Title: Crebzf, CREB/ATF bZIP transcription factor, Mus musculus

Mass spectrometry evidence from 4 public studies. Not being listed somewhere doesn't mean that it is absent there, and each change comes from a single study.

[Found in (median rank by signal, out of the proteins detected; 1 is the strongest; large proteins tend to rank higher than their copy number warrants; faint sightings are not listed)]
  embryonic stem cells  #3700 of 7200 (1 study)
  heart  #3500 of 6000 (2 studies, 3000 to 3900)

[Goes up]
  4 weeks vs 1 week of age [kidney of C57BL/6J mice]: 1.8× (n=10)
  4 weeks vs 1 week of age [liver of C57BL/6J mice]: 1.7× (n=10)

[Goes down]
  72 h of epiblast-like cell induction vs untreated [mouse embryonic stem cells (E14TG2a) differentiated towards epiblast-like cells]: quantified only in 0 min (n=4)
  450 mOsm/l medium vs 350 mOsm/l control, both at 37 °C [quiescent primary lung fibroblasts from mice, grown to confluence in culture]: 1.6× (n=2)
  32 °C vs 37 °C, both in 350 mOsm/l medium [quiescent primary lung fibroblasts from mice, grown to confluence in culture]: 2.4× (n=2)
  8 weeks vs 4 weeks of age [spleen of C57BL/6J mice]: 1.7× (n=10)

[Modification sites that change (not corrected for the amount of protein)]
  S49 phosphorylation (Q91ZR3): 32 °C vs 37 °C, both in 350 mOsm/l medium [quiescent primary lung fibroblasts from mice, grown to confluence in culture]: 1.6× lower (n=2)